gabD, Succinate-semialdehyde dehydrogenase [NADP(+)] GabD in Escherichia coli

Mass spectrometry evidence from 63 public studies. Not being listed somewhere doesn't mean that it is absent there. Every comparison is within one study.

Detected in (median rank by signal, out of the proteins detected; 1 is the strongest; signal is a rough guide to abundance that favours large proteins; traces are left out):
adhered cells: #180 of 1000 (1 study)
cultured cells (Escherichia coli with Escherichia phage hildybeyeler): #360 of 2400 (1 study)
biofilm: #380 of 2100 (2 studies, 160 to 600)
cultured cells: #440 of 1800 (50 studies, middle half 280 to 740)
cultured cells (Escherichia coli with Piromyces finnis): #580 of 1600 (1 study)
cultured cells (Escherichia coli with Eggerthella lenta): #600 of 1300 (1 study)
cultured cells (Escherichia coli with Escherichia virus T7): #1100 of 2700 (1 study)

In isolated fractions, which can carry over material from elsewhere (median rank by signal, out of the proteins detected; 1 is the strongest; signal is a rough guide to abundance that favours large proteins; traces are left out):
cultured cells, soluble high molecular weight fraction: #180 of 1800 (1 study)
colony biofilm, outer membrane and extracellular matrix: #140 of 610 (1 study)
cultured cells, soluble fraction: #390 of 2100 (1 study)
culture medium (Escherichia phage lambda with Escherichia coli): #350 of 1500 (1 study)
cultured cells, protein aggregates: #700 of 2400 (1 study)

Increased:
Escherichia coli K-12 MG1655 cells; L31 deletion vs wild type: 2.4-fold (n=3)
Escherichia coli BW25113 cultures; CP4-57 prophage deletion vs wild type, mid-log in LB: 1.5-fold (n=3)
Escherichia coli BW25113 cultures carrying the pMW118 vector; ssrA deletion vs wild type, both with pMW118 vector: 2.1-fold (n=3)
Escherichia coli MG1655 cultures; CP4-57 prophage deletion vs wild type, mid-log in LB: 1.6-fold (n=3)
uropathogenic Escherichia coli CFT073 cells grown in MOPS glucose minimal medium; fur deletion vs wild type, anaerobic growth: 1.6-fold (n=3)
uropathogenic Escherichia coli CFT073 cells grown in MOPS glucose minimal medium; aerobic vs anaerobic growth, wild type: 1.7-fold (n=3)
Escherichia coli K-12 MG1655 cells grown in MOPS glucose minimal medium; aerobic vs anaerobic growth, wild type: 1.9-fold (n=3)
Escherichia coli K-12 DH5α cells grown in M9LB medium; early stationary phase vs exponential phase: 1.3-fold (n=3)
Escherichia coli K-12 MG1655 cells grown in Gutnick minimal medium and nitrogen-starved for 24 h; hfq deletion vs wild type: 1.6-fold (n=3)
Escherichia coli BW25113 cells grown in M9 minimal medium; argR deletion vs wild type, both in glucose plus casamino acids: 1.7-fold (n=3)
Escherichia coli BW25113 cells grown in Mueller Hinton broth, stationary phase; tolC ybjP double deletion vs wild type, stationary phase: 1.6-fold (n=3)
soluble fraction of E. coli delta metC cells grown in minimal medium to stationary phase; Resc4 expression vs natural metC expression: 1.8-fold (n=3)

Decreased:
Escherichia coli W3110 Δrha cells carrying a rhamnose-inducible expression vector, grown in LB; periplasmic hGH production (Hbp signal peptide) vs empty vector: 2.3-fold (n=3)
Escherichia coli W3110 Δrha cells carrying a rhamnose-inducible expression vector, grown in LB; periplasmic hGH production (OmpA signal peptide) vs empty vector: 1.9-fold (n=3)
Escherichia coli K-12 cells growing in LB; 90 min outgrowth vs stationary phase (0 min): 3.9-fold (n=2)
extraintestinal pathogenic Escherichia coli strain UTI89 grown in LB to mid-log phase; miaA deletion vs wild type: quantified only in wild type (n=3)
Escherichia coli ATCC 25922 grown to early stationary phase in Mueller-Hinton broth; nitroxoline-resistant mutant M1 vs wild type: 2.5-fold (n=4)
Escherichia coli ATCC 25922 grown to early stationary phase in Mueller-Hinton broth; nitroxoline-resistant mutant M10 vs wild type: 3.5-fold (n=4)
Escherichia coli K-12 MG1655 cultures; lon E240K suppressor vs rnpA49 parent, both at 30 C: 2-fold (n=2)
Escherichia coli K-12 MG1655 cultures; lon E240K suppressor vs rnpA49 parent, both at 40 C: 2.4-fold (n=2)
Escherichia coli K-12 MG1655 cultures; 5x rnpA49 amplification vs rnpA49 parent, both at 40 C: 1.9-fold (n=2)
Escherichia coli BW25113 cells grown anaerobically in LB with nitrate; tusA deletion vs wild type: 2.1-fold (n=3)
engineered formatotrophic Escherichia coli K4 strains carrying the mevalonate pathway plasmid; evolved K4Me2 vs K4e parental strain, during mevalonate production: 1.9-fold (n=4)
Escherichia coli BW25113 cells grown in M9 minimal medium; glucose plus casamino acids vs glucose only, wild type: 2-fold (n=3)
Escherichia coli cells grown in M9 minimal medium; glucose plus casamino acids vs glucose only, strain LY177: 1.6-fold (n=3)

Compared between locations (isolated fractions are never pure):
Escherichia coli K-12 MG1655 cells grown in LB to early stationary phase; Tris/Triton X-100-soluble fraction vs Tris-soluble fraction: 9.1-fold lower (n=3)